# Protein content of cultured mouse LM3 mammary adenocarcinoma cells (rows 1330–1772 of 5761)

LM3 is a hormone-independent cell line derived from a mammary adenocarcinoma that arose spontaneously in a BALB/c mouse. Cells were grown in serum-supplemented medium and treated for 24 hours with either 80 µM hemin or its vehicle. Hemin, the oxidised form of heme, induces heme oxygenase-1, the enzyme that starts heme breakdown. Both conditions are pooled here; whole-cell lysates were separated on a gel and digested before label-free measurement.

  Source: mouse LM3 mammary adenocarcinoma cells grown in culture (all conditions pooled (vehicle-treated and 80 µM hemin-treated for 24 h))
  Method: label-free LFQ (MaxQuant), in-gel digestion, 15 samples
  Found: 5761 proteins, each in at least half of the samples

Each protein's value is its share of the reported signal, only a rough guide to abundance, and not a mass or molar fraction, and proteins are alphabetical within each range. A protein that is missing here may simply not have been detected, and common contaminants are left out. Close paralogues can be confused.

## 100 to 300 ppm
Gene name	Description
Actl6a	Actin-like protein 6A
Arl6ip5	PRA1 family protein 3
Armc10	Armadillo repeat-containing protein 10
Atp1b3	Sodium/potassium-transporting ATPase subunit beta-3
Atp6v1h	V-type proton ATPase subunit H
Atrx	Transcriptional regulator ATRX
C3	Complement C3
Ddx23	Probable ATP-dependent RNA helicase DDX23
Dhodh	Dihydroorotate dehydrogenase (quinone), mitochondrial
Dnaaf5	Dynein axonemal assembly factor 5
Edf1	Endothelial differentiation-related factor 1
Fah	Fumarylacetoacetase
Gapvd1	GTPase-activating protein and VPS9 domain-containing protein 1
Gfus	GDP-L-fucose synthase
Gpd1l	Glycerol-3-phosphate dehydrogenase 1-like protein
Heatr3	HEAT repeat-containing protein 3
Macf1	Actin cross-linking family 7
Map1s	Microtubule-associated protein 1S
Mfge8	Lactadherin
Mlec	Malectin
Mtx2	Metaxin-2
Nmral1	NmrA-like family domain-containing protein 1
Osbp	Oxysterol-binding protein 1
Pdxdc1	Pyridoxal-dependent decarboxylase domain-containing protein 1
Polr2a	DNA-directed RNA polymerase II subunit RPB1
Ppan	Suppressor of SWI4 1 homolog
Psme3	Proteasome activator complex subunit 3
Ptcd3	Small ribosomal subunit protein mS39
Ptpa	Serine/threonine-protein phosphatase 2A activator
Sec63	Translocation protein SEC63 homolog
Serpinb6b	NK13
Srsf10	Serine/arginine-rich splicing factor 10
Sucla2	Succinate--CoA ligase [ADP-forming] subunit beta, mitochondrial
Taf15	TAF15 RNA polymerase II, TATA box binding protein (TBP)-associated factor
Tbc1d15	TBC1 domain family member 15
Wdr12	Ribosome biogenesis protein WDR12
Wdr36	WD repeat domain 36
Xrcc6	X-ray repair cross-complementing protein 6

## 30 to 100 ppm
Symbol	Description
Aatf	Protein AATF
Abcd3	ATP-binding cassette sub-family D member 3
Acadsb	Short/branched chain specific acyl-CoA dehydrogenase, mitochondrial
Adh7	All-trans-retinol dehydrogenase [NAD(+)] ADH7
Adi1	Acireductone dioxygenase
Adnp	Activity-dependent neuroprotector homeobox protein
Adpgk	ADP-dependent glucokinase
Afap1	Actin filament-associated protein 1
Afg3l2	Mitochondrial inner membrane m-AAA protease component AFG3L2
Agfg1	Arf-GAP domain and FG repeat-containing protein 1
Ahcyl1	S-adenosylhomocysteine hydrolase-like protein 1
Aip	AH receptor-interacting protein
Akap8	A-kinase anchor protein 8
Aldh5a1	Succinate-semialdehyde dehydrogenase, mitochondrial
Ampd2	AMP deaminase 2
Ap2a2	AP-2 complex subunit alpha-2
Ap3b1	AP-3 complex subunit beta-1
Ap3d1	AP-3 complex subunit delta-1
Apobr	Apolipoprotein B receptor
Arfip1	Arfaptin-1
Arhgap1	Rho GTPase-activating protein 1
Arl3	ADP-ribosylation factor-like protein 3
Aspscr1	Tether containing UBX domain for GLUT4
Atp5f1e	ATP synthase F(1) complex subunit epsilon, mitochondrial
Atp5if1	ATPase inhibitor, mitochondrial
Atp6v1c1	V-type proton ATPase subunit C 1
Atxn10	Ataxin-10
Atxn2	Ataxin-2
Bax	Apoptosis regulator BAX
Bdh1	D-beta-hydroxybutyrate dehydrogenase, mitochondrial
Blvra	Biliverdin reductase A
Blvrb	Flavin reductase (NADPH)
Bms1	BMS1 homolog, ribosome assembly protein (Yeast)
Brox	BRO1 domain-containing protein BROX
Btaf1	B-TFIID TATA-box binding protein associated factor 1
Btf3l4	Transcription factor BTF3 homolog 4
Bysl	Bystin
C130073F10Rik	RIKEN cDNA C130073F10 gene
Cab39	Calcium-binding protein 39
Camk2g	Calcium/calmodulin-dependent protein kinase type II subunit gamma
Capn1	Calpain-1 catalytic subunit
Carmil1	F-actin-uncapping protein LRRC16A
Cavin1	Caveolae-associated protein 1
Cbr2	Carbonyl reductase [NADPH] 2
Cbx5	Chromobox protein homolog 5
Cd44	CD44 antigen
Cdk5	Cyclin-dependent kinase 5
Cebpz	CCAAT/enhancer-binding protein zeta
Celf1	CUGBP Elav-like family member 1
Cenpv	Centromere protein V
Cgnl1	Cingulin-like protein 1
Cherp	Calcium homeostasis endoplasmic reticulum protein
Chlsn	Cholesin
Chtop	Chromatin target of PRMT1 protein
Clasp1	CLIP-associating protein 1
Clip1	CAP-Gly domain-containing linker protein 1
Clpp	ATP-dependent Clp protease proteolytic subunit, mitochondrial
Clpx	ATP-dependent clpX-like chaperone, mitochondrial
Cmtr1	Cap-specific mRNA (nucleoside-2'-O-)-methyltransferase 1
Cndp2	Cytosolic non-specific dipeptidase
Coasy	Bifunctional coenzyme A synthase
Cobll1	Cordon-bleu protein-like 1
Copz1	Coatomer subunit zeta-1
Cpne1	Copine-1
Cpsf2	Cleavage and polyadenylation specificity factor subunit 2
Cpsf3	Cleavage and polyadenylation specificity factor subunit 3
Cpsf7	Cleavage and polyadenylation specificity factor subunit 7
Cpt2	Carnitine O-palmitoyltransferase 2, mitochondrial
Crabp2	Cellular retinoic acid-binding protein 2
Crip2	Cysteine-rich protein 2
Crkl	Crk-like protein
Cryzl1	Quinone oxidoreductase-like protein 1
Csrp1	Cysteine and glycine-rich protein 1
Cstf2	Cleavage stimulation factor subunit 2
Ctsa	Lysosomal protective protein
Cxadr	Coxsackievirus and adenovirus receptor homolog
Dad1	Dolichyl-diphosphooligosaccharide--protein glycosyltransferase subunit DAD1
Dag1	Dystroglycan 1
Dazap1	DAZ-associated protein 1
Dcakd	Dephospho-CoA kinase domain-containing protein
Ddah1	N(G),N(G)-dimethylarginine dimethylaminohydrolase 1
Ddx10	Probable ATP-dependent RNA helicase DDX10
Ddx20	Probable ATP-dependent RNA helicase DDX20
Ddx52	Probable ATP-dependent RNA helicase DDX52
Ddx54	ATP-dependent RNA helicase DDX54
Ddx56	Probable ATP-dependent RNA helicase DDX56
Denr	Density-regulated protein
Dhrs1	Dehydrogenase/reductase SDR family member 1
Dhx29	ATP-dependent RNA helicase DHX29
Dhx36	ATP-dependent DNA/RNA helicase DHX36
Dimt1	Dimethyladenosine transferase
Dis3	Exosome complex exonuclease RRP44
Dnajc10	DnaJ homolog subfamily C member 10
Dsg2	Desmoglein-2
Dusp3	Dual specificity protein phosphatase 3
Dync1li2	Cytoplasmic dynein 1 light intermediate chain 2
Eea1	Early endosome antigen 1
Eif2b2	Translation initiation factor eIF2B subunit beta
Eif2b3	Translation initiation factor eIF2B subunit gamma
Eif2b5	Translation initiation factor eIF2B subunit epsilon
Eif3k	Eukaryotic translation initiation factor 3 subunit K
Elac2	Zinc phosphodiesterase ELAC protein 2
Elp1	Elongator complex protein 1
Elp3	Elongator complex protein 3
Endod1	Endonuclease domain-containing 1 protein
Ermp1	Endoplasmic reticulum metallopeptidase 1
Esf1	ESF1 homolog
Esrp1	Epithelial splicing regulatory protein 1
Esyt2	Extended synaptotagmin-2
Exosc10	Exosome complex component 10
Fam114a2	Protein FAM114A2
Fam98b	Protein FAM98B
Fdxr	NADPH:adrenodoxin oxidoreductase, mitochondrial
Fis1	Mitochondrial fission 1 protein
Fmnl1	Formin-like protein 1
Fmr1	Fragile X messenger ribonucleoprotein 1
Fnta	Protein farnesyltransferase/geranylgeranyltransferase type-1 subunit alpha
Gak	Cyclin-G-associated kinase
Gatd3	Glutamine amidotransferase-like class 1 domain-containing protein 3, mitochondrial
Gbf1	Golgi-specific brefeldin A-resistance guanine nucleotide exchange factor 1
Gbp2	Guanylate-binding protein 2
Gcat	2-amino-3-ketobutyrate coenzyme A ligase, mitochondrial
Gdpd1	Lysophospholipase D GDPD1
Gfpt1	Glutamine--fructose-6-phosphate aminotransferase [isomerizing] 1
Gigyf2	GRB10-interacting GYF protein 2
Gipc1	PDZ domain-containing protein GIPC1
Gna11	Guanine nucleotide-binding protein subunit alpha-11
Gnai2	Guanine nucleotide-binding protein G(i) subunit alpha-2
Gnl1	Guanine nucleotide-binding protein-like 1
Gpa33	Cell surface A33 antigen
Gpc1	Glypican-1
Gphn	Gephyrin
Gpt2	Alanine aminotransferase 2
Grb2	Growth factor receptor-bound protein 2
Grhpr	Glyoxylate reductase/hydroxypyruvate reductase
Grsf1	G-rich sequence factor 1
Grwd1	Glutamate-rich WD repeat-containing protein 1
Gsk3b	Glycogen synthase kinase-3 beta
Gss	Glutathione synthetase
H2-L	H-2 class I histocompatibility antigen, L-D alpha chain
Hagh	Hydroxyacylglutathione hydrolase, mitochondrial
Hibch	3-hydroxyisobutyryl-CoA hydrolase, mitochondrial
Hip1	Huntingtin-interacting protein 1
Hs1bp3	HCLS1-binding protein 3
Hspb1	Heat shock protein beta-1
Htatip2	Protein HTATIP2
Igbp1	Immunoglobulin-binding protein 1
Igf2bp1	Insulin-like growth factor 2 mRNA-binding protein 1
Igf2bp2	Insulin-like growth factor 2 mRNA-binding protein 2
Igsf8	Immunoglobulin superfamily member 8
Ik	Protein Red
Ikbkb	Inhibitor of nuclear factor kappa-B kinase subunit beta
Ilk	Scaffold protein ILK
Ipo11	Importin-11
Itgav	Integrin alpha-V
Itpa	Inosine triphosphate pyrophosphatase
Jpt1	Jupiter microtubule associated homolog 1
Jpt2	Jupiter microtubule associated homolog 2
Klhdc4	Kelch domain-containing protein 4
Kpna6	Importin subunit alpha-7
Lamp1	Lysosome-associated membrane glycoprotein 1
Larp7	La-related protein 7
Lig1	DNA ligase 1
Lig3	DNA ligase 3
Lin7c	Protein lin-7 homolog C
Lmf2	Lipase maturation factor 2
Lmnb2	Lamin-B2
Lpcat1	Lysophosphatidylcholine acyltransferase 1
Lpp	Lipoma-preferred partner homolog
Lrp1	Prolow-density lipoprotein receptor-related protein 1
Lrpap1	Alpha-2-macroglobulin receptor-associated protein
Lsm2	U6 snRNA-associated Sm-like protein LSm2
Lsm4	U6 snRNA-associated Sm-like protein LSm4
Lsm8	U6 snRNA-associated Sm-like protein LSm8
Lss	Lanosterol synthase
Luc7l3	Luc7-like protein 3
Lypla1	Acyl-protein thioesterase 1
Lypla2	Acyl-protein thioesterase 2
Mak16	Protein MAK16 homolog
Map4k5	Mitogen-activated protein kinase kinase kinase kinase 5
Mapk3	Mitogen-activated protein kinase 3
Mccc1	Methylcrotonoyl-CoA carboxylase subunit alpha, mitochondrial
Mcts1	Malignant T-cell-amplified sequence 1
Me2	NAD-dependent malic enzyme, mitochondrial
Mecr	Enoyl-[acyl-carrier-protein] reductase, mitochondrial
Metap2	Methionine aminopeptidase 2
Mia3	Transport and Golgi organization protein 1 homolog
Mki67	Proliferation marker protein Ki-67
Mms19	MMS19 nucleotide excision repair protein homolog
Mob1a	MOB kinase activator 1A
Mogs	Mannosyl-oligosaccharide glucosidase
Mre11	Double-strand break repair protein MRE11
Mrpl15	Large ribosomal subunit protein uL15m
Mrpl37	Large ribosomal subunit protein mL37
Mrpl39	Large ribosomal subunit protein mL39
Mrps22	Small ribosomal subunit protein mS22
Mrps27	Small ribosomal subunit protein mS27
Mrps30	Large ribosomal subunit protein mL65
Mrps31	Small ribosomal subunit protein mS31
Mrps34	Small ribosomal subunit protein mS34
Mrps5	Small ribosomal subunit protein uS5m
Msto1	Protein misato homolog 1
Mta1	Metastasis-associated protein MTA1
Mtatp8	ATP synthase F(0) complex subunit 8
Mtor	Serine/threonine-protein kinase mTOR
Myo5a	Unconventional myosin-Va
Naa10	N-alpha-acetyltransferase 10
Napa	Alpha-soluble NSF attachment protein
Naxd	ATP-dependent (S)-NAD(P)H-hydrate dehydratase
Ncapg	Non-SMC condensin I complex, subunit G
Ncbp1	Nuclear cap-binding protein subunit 1
Nckap1	Nck-associated protein 1
Ndrg1	Protein NDRG1
Ndufa10	NADH dehydrogenase [ubiquinone] 1 alpha subcomplex subunit 10, mitochondrial
Ndufa12	NADH dehydrogenase [ubiquinone] 1 alpha subcomplex subunit 12
Ndufa8	NADH dehydrogenase [ubiquinone] 1 alpha subcomplex subunit 8
Ndufb4	NADH dehydrogenase [ubiquinone] 1 beta subcomplex subunit 4
Nemf	Ribosome quality control complex subunit NEMF
Nfib	Nuclear factor 1 B-type
Nhlrc2	NHL repeat-containing protein 2
Noc2l	Nucleolar complex protein 2 homolog
Noc3l	Nucleolar complex protein 3 homolog
Nop14	Nucleolar protein 14
Nop16	Nucleolar protein 16
Npc2	NPC intracellular cholesterol transporter 2
Nrbp1	Nuclear receptor-binding protein
Nrdc	Nardilysin
Nt5c3b	7-methylguanosine phosphate-specific 5'-nucleotidase
Nucb1	Nucleobindin-1
Nudcd3	NudC domain-containing protein 3
Nufip2	FMR1-interacting protein NUFIP2
Nup107	Nuclear pore complex protein Nup107
Nup160	Nuclear pore complex protein Nup160
Nup50	Nuclear pore complex protein Nup50
Nup54	Nuclear pore complex protein Nup54
Nup62	Nuclear pore glycoprotein p62
Nxf1	Nuclear RNA export factor 1
Ociad1	OCIA domain-containing protein 1
Oxsr1	Serine/threonine-protein kinase OSR1
P4ha1	Prolyl 4-hydroxylase subunit alpha-1
Pacsin2	Protein kinase C and casein kinase substrate in neurons protein 2
Paox	Peroxisomal N(1)-acetyl-spermine/spermidine oxidase
Pbdc1	Protein PBDC1
Pcyox1	Prenylcysteine oxidase 1
Pcyt2	Ethanolamine-phosphate cytidylyltransferase
Pdcd4	Programmed cell death protein 4
Pdgfrb	Platelet-derived growth factor receptor beta
Pdk3	[Pyruvate dehydrogenase (acetyl-transferring)] kinase isozyme 3, mitochondrial
Pdxk	Pyridoxal kinase
Pea15	Astrocytic phosphoprotein PEA-15
Pex14	Peroxisomal membrane protein PEX14
Pfdn1	Prefoldin subunit 1
Pfkfb2	6-phosphofructo-2-kinase/fructose-2,6-bisphosphatase 2
Pgp	Glycerol-3-phosphate phosphatase
Pigs	GPI-anchor transamidase component PIGS
Pin4	Peptidyl-prolyl cis-trans isomerase NIMA-interacting 4
Plcb3	1-phosphatidylinositol 4,5-bisphosphate phosphodiesterase beta-3
Plrg1	Pleiotropic regulator 1
Pmpcb	Mitochondrial-processing peptidase subunit beta
Pnkp	Bifunctional polynucleotide phosphatase/kinase
Pola1	DNA polymerase alpha catalytic subunit
Poldip2	Polymerase delta-interacting protein 2
Polr2e	DNA-directed RNA polymerases I, II, and III subunit RPABC1
Ppil1	Peptidyl-prolyl cis-trans isomerase-like 1
Ppl	Periplakin
Ppp1r2	Protein phosphatase inhibitor 2
Ppp1r8	Nuclear inhibitor of protein phosphatase 1
Ppp2r1b	Serine/threonine-protein phosphatase 2A 65 kDa regulatory subunit A beta isoform
Prkar2a	cAMP-dependent protein kinase type II-alpha regulatory subunit
Prkcd	Protein kinase C delta type
Prpf3	U4/U6 small nuclear ribonucleoprotein Prp3
Prpf4	U4/U6 small nuclear ribonucleoprotein Prp4
Prps1l1	ribose-phosphate diphosphokinase
Psmg3	Proteasome assembly chaperone 3
Pspc1	Paraspeckle component 1
Ptges3	Prostaglandin E synthase 3
Ptk7	Inactive tyrosine-protein kinase 7
Ptpn23	Tyrosine-protein phosphatase non-receptor type 23
Ptprk	Receptor-type tyrosine-protein phosphatase kappa
Pus1	Pseudouridylate synthase 1 homolog
Qdpr	Dihydropteridine reductase
Rab11fip5	Rab11 family-interacting protein 5
Rab18	Ras-related protein Rab-18
Rab1b	Ras-related protein Rab-1B
Rab32	Ras-related protein Rab-32
Rab5c	Ras-related protein Rab-5C
Ralb	Ras-related protein Ral-B
Raph1	Ras association (RalGDS/AF-6) and pleckstrin homology domains 1
Rbm15	RNA-binding protein 15
Rbm17	Splicing factor 45
Rbm19	Probable RNA-binding protein 19
Rbm34	RNA-binding protein 34
Rcn1	Reticulocalbin-1
Reep6	Receptor expression-enhancing protein 6
Rfc4	Replication factor C subunit 4
Rfc5	Replication factor C subunit 5
Rnmt	mRNA cap guanine-N(7) methyltransferase
Rnps1	RNA-binding protein with serine-rich domain 1
RO60	RNA-binding protein Ro60
Rock2	Rho-associated protein kinase 2
Rpl7l1	Large ribosomal subunit protein uL30-like 1
Rps6ka3	Ribosomal protein S6 kinase alpha-3
Rrp9	U3 small nucleolar RNA-interacting protein 2
RtcA	RNA 3'-terminal phosphate cyclase
Rttn	Rotatin
Sap18	Histone deacetylase complex subunit SAP18
Sart1	U4/U6.U5 tri-snRNP-associated protein 1
Scpep1	Retinoid-inducible serine carboxypeptidase
Sec23a	Protein transport protein Sec23A
Sec24b	SEC24 homolog B, COPII coat complex component
Sec61b	Protein transport protein Sec61 subunit beta
Serpinb9	Leukocyte elastase inhibitor
Sf3a2	Splicing factor 3A subunit 2
Sf3b5	Splicing factor 3B subunit 5
Sfxn3	Sideroflexin-3
Sgta	Small glutamine-rich tetratricopeptide repeat-containing protein alpha
Sh3bgrl	Adapter Sh3bgrl
Sh3glb1	Endophilin-B1
Skic8	Superkiller complex protein 8
Skp1	S-phase kinase-associated protein 1
Slc12a2	Solute carrier family 12 member 2
Slc16a1	Monocarboxylate transporter 1
Sltm	SAFB-like transcription modulator
Smarca4	SWI/SNF-related matrix-associated actin-dependent regulator of chromatin subfamily A member 4
Snrpb2	U2 small nuclear ribonucleoprotein B''
Snx1	Sorting nexin-1
Snx5	Sorting nexin-5
Snx6	Sorting nexin-6
Snx9	Sorting nexin-9
Spart	Spartin
Spcs2	Signal peptidase complex subunit 2
Sqstm1	Sequestosome-1
Srrm1	Serine/arginine repetitive matrix protein 1
Srsf11	Serine and arginine-rich splicing factor 11
Ssbp1	Single-stranded DNA-binding protein, mitochondrial
Ssr1	Translocon-associated protein subunit alpha
Ssr4	Translocon-associated protein subunit delta
Stam	Signal transducing adapter molecule 1
Strn	Striatin
Stxbp2	Syntaxin-binding protein 2
Sugt1	Protein SGT1 homolog
Supt6h	Transcription elongation factor SPT6
Syne2	Nesprin-2
Tamm41	Phosphatidate cytidylyltransferase, mitochondrial
Tcirg1	V-type proton ATPase subunit a
Tex10	Testis-expressed protein 10
Thbs1	Thrombospondin-1
Thoc2	THO complex subunit 2
Thumpd1	THUMP domain-containing protein 1
Tial1	Nucleolysin TIAR
Timm13	Mitochondrial import inner membrane translocase subunit Tim13
Tiprl	TIP41-like protein
Tmem214	Transmembrane protein 214
Tmem33	Transmembrane protein 33
Tmem43	Transmembrane protein 43
Tmsb10	Thymosin beta-10
Tmx3	Protein disulfide-isomerase TMX3
Tnpo2	Transportin-2
Tns3	Tensin-3
Tp53	Cellular tumor antigen p53
Tpp1	Tripeptidyl-peptidase 1
Tra2a	Transformer-2 protein homolog alpha
Trip10	Cdc42-interacting protein 4
Trip12	E3 ubiquitin-protein ligase TRIP12
Trip13	Pachytene checkpoint protein 2 homolog
Trip6	Thyroid receptor-interacting protein 6
Trmt112	Multifunctional methyltransferase subunit TRM112-like protein
Trpm4	Transient receptor potential cation channel subfamily M member 4
Trpv4	Transient receptor potential cation channel subfamily V member 4
Tsfm	Elongation factor Ts, mitochondrial
Tsnax	Translin-associated protein X
Txndc12	Thioredoxin domain-containing protein 12
Tyms	Thymidylate synthase
Uap1l1	UDP-N-acetylhexosamine pyrophosphorylase-like protein 1
Ube2d3	Ubiquitin-conjugating enzyme E2 D3
Ube2o	(E3-independent) E2 ubiquitin-conjugating enzyme UBE2O
Ube3c	Ubiquitin-protein ligase E3C
Ubl4a	Ubiquitin-like protein 4A
Ubqln4	Ubiquilin-4
Ubr5	E3 ubiquitin-protein ligase UBR5
Uchl3/Uchl4	Ubiquitin carboxyl-terminal hydrolase isozyme L3
Ufd1	Ubiquitin recognition factor in ER-associated degradation protein 1
Urb1	Nucleolar pre-ribosomal-associated protein 1
Usp39	Ubiquitin carboxyl-terminal hydrolase 39
Utp14a	U3 small nucleolar RNA-associated protein 14 homolog A
Utp15	U3 small nucleolar RNA-associated protein 15 homolog
Utp18	U3 small nucleolar RNA-associated protein 18 homolog
Utp4	U3 small nucleolar RNA-associated protein 4 homolog
Utp6	U3 small nucleolar RNA-associated protein 6 homolog
Vasp	Vasodilator-stimulated phosphoprotein
Vbp1	Prefoldin subunit 3
Vps26a	Vacuolar protein sorting-associated protein 26A
Vrk1	Serine/threonine-protein kinase VRK1
Washc2	WASH complex subunit 2
Wbp11	WW domain-binding protein 11
Xpo7	Exportin-7
Xpot	Exportin-T
Xrcc5	X-ray repair cross-complementing protein 5
Yes1	Tyrosine-protein kinase Yes
Ykt6	Synaptobrevin homolog YKT6
Yme1l1	ATP-dependent zinc metalloprotease YME1L1
Ythdf2	YTH domain-containing family protein 2
Zfr	Zinc finger RNA-binding protein
Zmpste24	CAAX prenyl protease 1 homolog
Znf207	BUB3-interacting and GLEBS motif-containing protein ZNF207